**CLPB (ClpB homolog, mitochondrial AAA ATPase chaperonin), Chlorocebus sabaeus**

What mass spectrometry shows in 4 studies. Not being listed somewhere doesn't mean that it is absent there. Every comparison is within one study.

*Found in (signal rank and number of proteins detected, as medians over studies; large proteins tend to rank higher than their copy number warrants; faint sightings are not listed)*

- Vero E6 cells [no. 2100 of 5100 (2 studies, 910 to 3200)]
- Vero E6 cells (Chlorocebus sabaeus with Severe acute respiratory syndrome coronavirus 2) [no. 1900 of 4400 (3 studies, 1000 to 3400)]
- COS-7 cells [no. 2600 of 7900 (1 study)]